Inositol-1-monophosphatase (LOC100384405) in Zea mays

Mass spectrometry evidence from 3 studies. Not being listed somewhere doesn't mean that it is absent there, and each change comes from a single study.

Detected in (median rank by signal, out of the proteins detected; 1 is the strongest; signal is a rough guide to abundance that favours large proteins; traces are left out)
* leaf	#640 of 1500 (2 studies, 290 to 990)

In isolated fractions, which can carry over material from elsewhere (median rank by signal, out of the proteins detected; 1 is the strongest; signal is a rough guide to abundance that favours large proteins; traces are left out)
* leaf, depleted of abundant proteins	#530 of 2100 (1 study)

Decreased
* RuBisCO-depleted leaf extracts of maize inbred B73 | drought (10 days) vs well-watered, in inbred B73 | 1.6× (n=3)